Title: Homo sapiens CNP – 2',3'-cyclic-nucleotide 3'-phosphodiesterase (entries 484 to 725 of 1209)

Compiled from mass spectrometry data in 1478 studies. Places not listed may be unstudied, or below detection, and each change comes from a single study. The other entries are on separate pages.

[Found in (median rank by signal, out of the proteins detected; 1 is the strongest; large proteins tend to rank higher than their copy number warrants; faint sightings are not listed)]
- C-28/I2 cells; #1200 of 3800 (1 study)
- myospheres; #940 of 2500 (1 study)
- Flp-In 293 cells; #1700 of 7700 (1 study)
- lung adenocarcinoma cells; #1600 of 7100 (2 studies, 670 to 2500)
- OV231 cells; #1600 of 7200 (1 study)
- reticulocytes; #650 of 1200 (1 study)
- HUVEC-CS cells; #1500 of 5900 (1 study)
- LNCaP AI cells; #1600 of 6700 (1 study)
- ileum; #1100 of 3500 (1 study)
- MOLM-13 cells; #1700 of 7600 (2 studies, 1500 to 1900)
- H226 cells; #1100 of 3100 (1 study)
- HCT116 cells; #1400 of 5400 (32 studies, middle half 1100 to 1600)
- pancreatic β-like cell spheroids; #930 of 2400 (1 study)
- H4 cells; #1400 of 5100 (1 study)
- Caco-2 cells; #1300 of 4900 (6 studies, 680 to 1700)
- coronary artery endothelial cells; #1200 of 3900 (4 studies, 590 to 2900)
- brain organoids (Homo sapiens with Oropouche virus); #1400 of 5200 (1 study)
- HCC827 cells; #1300 of 4500 (2 studies, 560 to 2000)
- KURAMOCHI cells; #1400 of 5100 (1 study)
- colon organoids; #1400 of 5400 (2 studies, 800 to 2100)
- cytotrophoblast progenitor cells; #1000 of 2900 (1 study)
- vertebra; #1500 of 5700 (1 study)
- SW1990 cells; #1600 of 7000 (1 study)
- iPS cells; #1200 of 3800 (4 studies, 1100 to 1400)
- fibroblastic foci; #1000 of 2700 (1 study)
- UPMM3 cells; #1100 of 3200 (1 study)
- pancreatic stellate cells; #1300 of 4200 (1 study)
- HT-1080 cells; #1400 of 5000 (5 studies, 960 to 1700)
- QH cells; #1200 of 3500 (1 study)
- pancreas; #1200 of 3600 (6 studies, 770 to 1600)
- pancreatic stroma; #880 of 2000 (1 study)
- skull; #1300 of 4200 (2 studies, 1100 to 1500)
- nasal epithelium ALI culture; #1300 of 4300 (1 study)
- KYSE-270 cells; #1800 of 8300 (1 study)
- skin mast cells; #1100 of 2900 (1 study)
- QBI-293 cells; #1700 of 7000 (1 study)
- A673 cells; #1500 of 5900 (2 studies, 1100 to 2000)
- coronary artery smooth muscle cells; #1200 of 3600 (2 studies, 1100 to 1300)
- VM-Cub-1 cells; #980 of 2400 (1 study)
- H9 embryonic stem cells; #1400 of 4600 (1 study)
- blood neutrophils; #1300 of 3900 (8 studies, middle half 1000 to 1400)
- meibomian gland carcinoma cells; #1200 of 3800 (1 study)
- embryonic stem cells; #1700 of 7100 (6 studies, 1100 to 2400)
- HPAC cells; #1300 of 4300 (2 studies, 1100 to 1600)
- skull bone marrow; #1300 of 4300 (1 study)
- neuroblastoma cells; #1100 of 2700 (2 studies, 1000 to 1100)
- BT12 cells; #990 of 2400 (1 study)
- double-positive cells; #1500 of 5800 (1 study)
- femoral artery; #1200 of 3600 (1 study)
- 22Rv1 cells; #1500 of 5100 (8 studies, middle half 1200 to 1800)
- AML cells; #1600 of 5800 (4 studies, 1400 to 1700)
- peripheral blood mononuclear cells; #1600 of 5900 (5 studies, 1200 to 1800)
- bronchial epithelial cells (Homo sapiens with Severe acute respiratory syndrome-related coronavirus); #1500 of 5400 (1 study)
- OVSAHO cells; #1400 of 5000 (1 study)
- HMEC-1 cells; #1200 of 3300 (1 study)
- colon mucosa; #1300 of 3700 (4 studies, 1100 to 1400)
- skin; #1100 of 2900 (11 studies, middle half 820 to 1100)
- patient-derived tumoroids; #1700 of 6600 (1 study)
- platelets; #1200 of 3500 (5 studies, 430 to 1400)
- MKN cells; #970 of 2200 (1 study)
- CaOV3 cells; #1500 of 5000 (1 study)
- bronchial epithelial cells (Homo sapiens with Severe acute respiratory syndrome coronavirus 2); #1500 of 5400 (1 study)
- stratum corneum; #1200 of 3500 (1 study)
- esophageal epithelium; #1000 of 2500 (1 study)
- SCC61 cells; #1200 of 3300 (1 study)
- 1411H cells; #960 of 2100 (1 study)
- bile; #940 of 2000 (2 studies, 860 to 1000)
- VCaP cells; #1700 of 6300 (2 studies, 1600 to 1700)
- PeTa cells; #1300 of 3700 (1 study)
- OCI-AML5 cells; #1600 of 5900 (1 study)
- epidermis of skin equivalent; #1300 of 3700 (1 study)
- bone marrow stromal cells; #1100 of 2800 (2 studies, 1100 to 1200)
- MDA-MB-231-LM2 cells; #1600 of 5600 (1 study)
- CD34+ bone marrow cells; #1400 of 4100 (1 study)
- DU145 cells; #1700 of 6200 (2 studies, 1600 to 1800)
- CFPAC-1 cells; #990 of 2200 (2 studies, 770 to 1200)
- 2-cell embryo; #1700 of 6100 (1 study)
- lung microvascular endothelial cells; #1400 of 4600 (1 study)
- mammary epithelial and breast cancer cell lines; #1400 of 4300 (1 study)
- SK-OV-3 cells; #1400 of 4400 (4 studies, 1300 to 1500)
- LP-1 cells; #1900 of 8100 (1 study)
- umbilical vein endothelial cells; #1400 of 4100 (6 studies, 900 to 1400)
- breast tumor; #1400 of 4100 (7 studies, 650 to 2700)
- mitral valve; #1200 of 3000 (1 study)
- CD8+ CAR-T cells; #1700 of 6400 (1 study)
- HaCaT cells (Homo sapiens with Human alphaherpesvirus 1); #1600 of 5800 (1 study)
- neurons; #1600 of 5800 (1 study)
- oral squamous cell carcinoma; #1500 of 4600 (1 study)
- colorectal tumor; #1400 of 4000 (5 studies, 1100 to 1800)
- PLB-985 cells; #1700 of 5900 (1 study)
- pancreatic tumor epithelium; #1200 of 3200 (1 study)
- epidermal keratinocytes; #1300 of 3400 (2 studies, 1200 to 1400)
- hepatocyte spheroids; #1200 of 3200 (3 studies, 1200 to 1400)
- Burkitt lymphoma tumor; #1500 of 4900 (1 study)
- thyroid gland; #1400 of 4100 (2 studies, 1300 to 1500)
- RPE1 cells; #1400 of 3800 (4 studies, 1000 to 1400)
- OMM2.5 cells; #1300 of 3400 (1 study)
- CD8+ T cell clones; #1200 of 2800 (1 study)
- adipose tissue mast cells; #1200 of 3000 (1 study)
- transplanted colon organoids; #1500 of 4700 (1 study)
- KBM-7 cells; #1900 of 7500 (1 study)
- SGBS preadipocytes; #1100 of 2600 (1 study)
- limbal epithelial stem cells; #1400 of 4100 (1 study)
- NCH82 cells; #1100 of 2600 (1 study)
- pelvis bone marrow; #1700 of 5500 (1 study)
- acute myeloid leukemia cells; #1500 of 4300 (1 study)
- oocytes; #980 of 1900 (1 study)
- mature monocyte-derived dendritic cells (Homo sapiens with human herpesvirus 2); #1400 of 3800 (1 study)
- SD-1 cells; #1700 of 5700 (1 study)
- WPMY-1 cells; #1200 of 3100 (1 study)
- BxPC-3 cells; #1300 of 3300 (3 studies, 1300 to 1500)
- iPSC-derived macrophages; #1500 of 4500 (4 studies, 1100 to 2300)
- glomerulus; #970 of 1900 (3 studies, 960 to 1300)
- cardiac organoids; #1600 of 5200 (2 studies, 1500 to 1700)
- ES-2 cells; #1600 of 4800 (1 study)
- peripheral blood leukemia cells; #1700 of 5600 (3 studies, 1500 to 1900)
- bile duct; #1500 of 4600 (1 study)
- H441 cells; #2000 of 7600 (3 studies, 490 to 2900)
- HFF-1 cells (Homo sapiens with Monkeypox virus); #1300 of 3000 (1 study)
- colorectal adenoma; #1600 of 5200 (2 studies, 1200 to 2100)
- H4 neuroglioma cells; #1300 of 3500 (1 study)
- muscle-tendon tissue; #1300 of 3000 (1 study)
- 143B cells; #1500 of 4500 (1 study)
- OVCAR-3 cells; #2100 of 8700 (2 studies, 1900 to 2300)
- bone marrow reticulocytes; #960 of 1700 (1 study)
- cardiac fibroblasts; #1300 of 3200 (2 studies)
- AsPC-1 cells; #1500 of 4000 (3 studies, 1400 to 1500)
- placental villi (Homo sapiens with Zika virus); #1300 of 3200 (1 study)
- circulating osteoprogenitor cells; #1200 of 2900 (1 study)
- TIG-3 cells; #1900 of 6700 (1 study)
- K562 cells; #1800 of 6100 (21 studies, middle half 1600 to 2100)
- OKF6/TERT1 cells; #1500 of 4100 (1 study)
- cartilage chondrocytes; #1300 of 3100 (1 study)
- placental villi; #1300 of 3200 (1 study)
- kidney organoids; #1500 of 3800 (2 studies, 1400 to 1500)
- MCF-7 cells; #1900 of 6400 (20 studies, middle half 1600 to 2300)
- olfactory neuroepithelial cells; #1300 of 2900 (1 study)
- amniotic fluid cells; #1100 of 2200 (2 studies)
- CuFi-5 cells; #1400 of 3700 (1 study)
- SeAx cells; #1400 of 3500 (1 study)
- A1847 cells; #1600 of 4400 (1 study)
- OV81.2 cells; #2000 of 7200 (1 study)
- 786-O cells; #1100 of 2200 (1 study)
- cardiac microtissue; #1400 of 3300 (1 study)
- pluripotent stem cells; #1800 of 5600 (1 study)
- intrahepatic cholangiocarcinoma cell lines; #1200 of 2700 (1 study)
- vertebra bone marrow; #1800 of 5400 (1 study)
- SUM159PT cells; #1800 of 5600 (5 studies, 1400 to 3800)
- ECRF24 cells; #1400 of 3300 (1 study)
- MEG-01 cells; #2100 of 7300 (2 studies, 2000 to 2100)
- heart; #1600 of 4200 (3 studies, 1000 to 1600)
- LS174T cells; #1700 of 4700 (2 studies, 1500 to 1900)
- myotubes; #1200 of 2500 (3 studies, 720 to 1300)
- monocytes; #1300 of 2800 (3 studies, 1100 to 1800)
- trophoblast stem cells; #1800 of 5200 (2 studies, 1600 to 1900)
- naive B cells; #1400 of 3300 (2 studies, 1100 to 1700)
- SQ20B cells; #1400 of 3200 (1 study)
- stem cell-derived islets; #1700 of 4700 (1 study)
- bronchial epithelial cells; #1700 of 4600 (2 studies, 1600 to 1700)
- testis; #1900 of 5700 (1 study)
- PL-21 cells; #1900 of 5700 (1 study)
- HFFF-TERT fibroblasts (Homo sapiens with human cytomegalovirus); #1900 of 5800 (1 study)
- honeycomb cyst airway; #1500 of 3500 (1 study)
- carotid atherosclerotic plaque; #1400 of 3000 (2 studies, 1100 to 1600)
- iPSC-derived midbrain progenitor cells; #2000 of 6700 (1 study)
- cortical plate; #1300 of 2600 (1 study)
- KM12 cells; #1800 of 5500 (2 studies, 740 to 3000)
- keratinocytes; #1600 of 4100 (6 studies, 320 to 2400)
- MCF7 and T47D cells; #2200 of 7400 (1 study)
- JSQ-3 cells; #1400 of 3300 (1 study)
- ACHN cells; #1500 of 3400 (1 study)
- thrombus; #1100 of 1800 (2 studies, 770 to 1300)
- OPM-2 cells; #2300 of 8100 (1 study)
- melanoma tumor; #1300 of 2700 (1 study)
- LOUCY cells; #1500 of 3600 (1 study)
- CHP-212 cells; #1100 of 1900 (1 study)
- neutrophils; #1400 of 3100 (4 studies, 830 to 1500)
- LN-18 cells; #1200 of 2300 (1 study)
- OE33 cells; #1700 of 4600 (2 studies, 1300 to 2100)
- pancreatic tumor stroma; #1100 of 1900 (1 study)
- HCC1937 cells; #1600 of 4100 (1 study)
- BE(2)-C cells; #1900 of 5400 (2 studies, 1200 to 2600)
- brainstem organoids; #1400 of 3000 (1 study)
- monocytes (Homo sapiens with Zika virus); #1400 of 2800 (1 study)
- LM2 cells; #2200 of 7400 (1 study)
- iPSC-derived podocytes; #1500 of 3400 (1 study)
- meningioma; #1200 of 2100 (1 study)
- chronic lymphocytic leukemia cells; #1600 of 3800 (3 studies, 1000 to 2100)
- H460 cells; #1800 of 4800 (2 studies, 1600 to 2000)
- H1944 cells; #1400 of 2700 (1 study)
- fibroblasts (Homo sapiens with Murine respirovirus); #2300 of 7300 (1 study)
- Hs 766T cells; #1300 of 2400 (2 studies)
- RPTEC/TERT1 cells; #1500 of 3300 (2 studies, 1400 to 1700)
- right ventricle myocardium; #1400 of 2600 (1 study)
- Caki-2 cells; #1500 of 3300 (1 study)
- CD4+CCR6+ T cells; #1900 of 5000 (1 study)
- trophectoderm stem cells; #1500 of 3000 (1 study)
- left ventricle; #1900 of 5000 (5 studies, 1600 to 3700)
- tear fluid; #1500 of 3100 (3 studies, 580 to 1600)
- monocyte-derived mature dendritic cells (Homo sapiens with Human alphaherpesvirus 2); #1700 of 3900 (1 study)
- A431 cells; #1800 of 4400 (3 studies, 1300 to 2100)
- sputum; #1300 of 2200 (2 studies, 1100 to 1500)
- Panc-1 cells; #2200 of 6600 (5 studies, 1400 to 3600)
- Expi293F cells; #1600 of 3400 (1 study)
- sonicate fluid; #1400 of 2700 (1 study)
- bronchoalveolar lavage fluid; #1200 of 2000 (3 studies, 890 to 1300)
- intestinal organoid monolayers (Homo sapiens with microbial community); #2200 of 6300 (1 study)
- SUIT-2 cells; #1300 of 2300 (2 studies)
- SK-HEP-1 cells; #1700 of 3600 (1 study)
- SW1463 cells; #2600 of 8600 (1 study)
- CCRF-CEM cells; #1700 of 3600 (1 study)
- peripheral blood AML blasts; #2100 of 5500 (1 study)
- 2102Ep cells; #1600 of 3200 (1 study)
- epidermis; #1300 of 2200 (2 studies, 1200 to 1400)
- spleen; #1600 of 3200 (1 study)
- articular chondrocytes; #2400 of 7200 (1 study)
- interventricular septum; #2000 of 5400 (1 study)
- LPS141 cells; #2300 of 6600 (1 study)
- T2 cells; #1900 of 4700 (1 study)
- PEER cells; #1600 of 3400 (1 study)
- skeletal muscle; #1800 of 4400 (4 studies, 1600 to 2100)
- intermediate monocytes; #1800 of 4100 (1 study)
- hematopoietic stem cells; #1700 of 3500 (1 study)
- amnion; #1300 of 2100 (1 study)
- mature monocyte-derived dendritic cells; #1700 of 3800 (1 study)
- myoblasts; #1500 of 2700 (2 studies, 1300 to 1600)
- GP2d cells; #2200 of 6200 (1 study)
- jejunal enteroids; #2300 of 6700 (1 study)
- HBEC3-KT cells; #1900 of 4600 (1 study)
- H1975 cells; #1600 of 3000 (1 study)
- colon cancer cells; #2200 of 6100 (1 study)
- imBMEP-A cells; #1700 of 3500 (1 study)
- right atrial appendage; #1800 of 3900 (1 study)
- HepaRG cells; #1400 of 2400 (1 study)
- thyroid; #1300 of 1900 (2 studies, 1200 to 1300)
- SiHa cells (Homo sapiens with Human papillomavirus type 16); #1800 of 3900 (1 study)
- KARPAS-45 cells; #1700 of 3400 (1 study)
- A431/CCKBR cells; #1700 of 3500 (1 study)
- naive T cells; #2100 of 5400 (1 study)
- memory T cells; #2200 of 5500 (1 study)
- monocyte-derived mature dendritic cells; #1800 of 3900 (1 study)
- iPSC-derived cardiomyocyte differentiation culture; #1900 of 4400 (1 study)